Title: GLRX, Glutaredoxin-1, Gallus gallus

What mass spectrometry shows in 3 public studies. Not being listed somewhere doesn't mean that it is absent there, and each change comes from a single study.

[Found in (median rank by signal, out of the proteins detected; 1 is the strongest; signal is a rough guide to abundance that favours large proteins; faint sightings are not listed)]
• liver  #1300 of 5300 (1 study)
• bursa of Fabricius (Gallus gallus with Reticuloendotheliosis virus)  #3700 of 5600 (1 study)

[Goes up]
• day 15 vs day 1 of chondrogenic culture, in chondrogenic micromass cultures from chicken embryonic limb bud chondroprogenitor cells: quantified only in Day 15 (n=3)
• day 6 vs day 1 of chondrogenic culture, in chondrogenic micromass cultures from chicken embryonic limb bud chondroprogenitor cells: quantified only in Day 6 (n=3)